Arabidopsis thaliana At1g09390 – GDSL esterase/lipase At1g09390

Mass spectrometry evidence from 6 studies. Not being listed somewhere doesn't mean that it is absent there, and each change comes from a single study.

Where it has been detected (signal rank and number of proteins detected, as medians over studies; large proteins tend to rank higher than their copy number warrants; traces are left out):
- leaf	rank 2300 of 4300 (1 study)
- seed	rank 4700 of 7800 (1 study)
- whole plant	rank 6000 of 10000 (1 study)

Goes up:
- imbibed (48 h) vs after-ripened seeds, monosomal fraction [seeds of Arabidopsis thaliana accession Col-0]: 4.5-fold (n=3)

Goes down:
- Cvi-0 vs Col-0, imbibed seeds, monosomal fraction [seeds of Arabidopsis thaliana accession Cvi-0 vs seeds of Arabidopsis thaliana accession Col-0]: 2.4-fold (n=3)
- Cvi-0 vs Col-0, imbibed seeds, polysomal fraction [seeds of Arabidopsis thaliana accession Cvi-0 vs seeds of Arabidopsis thaliana accession Col-0]: 1.8-fold (n=3)
- 24 h white light vs 0 h (etiolated) [whole seedlings of Arabidopsis thaliana Col-0 grown 3 days in the dark]: 1.5-fold (n=3)
- 72 h white light vs 0 h (etiolated) [whole seedlings of Arabidopsis thaliana Col-0 grown 3 days in the dark]: 2.2-fold (n=3)
- 96 h white light vs 0 h (etiolated) [whole seedlings of Arabidopsis thaliana Col-0 grown 3 days in the dark]: 2.5-fold (n=3)
- nitrogen starvation vs control with nitrogen [Arabidopsis thaliana Col-0 plants]: 2.2-fold (n=4)
- nitrogen starvation vs control with nitrogen, in atg5 knockout [Arabidopsis thaliana plants]: quantified only in atg5 control (n=4)
- nitrogen starvation vs control with nitrogen, in atg8 nine-gene mutant [Arabidopsis thaliana plants]: quantified only in atg8 control (n=4)